# Small, acid-soluble spore protein J (sspJ) in Bacillus subtilis [Q7WY58]

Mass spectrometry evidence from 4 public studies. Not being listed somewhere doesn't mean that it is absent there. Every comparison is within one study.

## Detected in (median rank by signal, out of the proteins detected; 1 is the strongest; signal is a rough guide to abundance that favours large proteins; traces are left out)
  spores | #68 of 1300 (1 study)
  spores and germinating cells | #120 of 1500 (1 study)

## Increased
  20 h vs 8 h of biofilm growth [pellicle biofilm of Bacillus subtilis NCIB 3610]: quantified only in 20 h (n=3)

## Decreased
  ymcA deletion vs wild type, late exponential phase [Bacillus subtilis 168 cells grown in LB]: quantified only in WT late exp. (n=4)
  moderate high-pressure superdormant spores vs initial dormant spores [spores of Bacillus subtilis strain PS533]: 1.5× (n=4)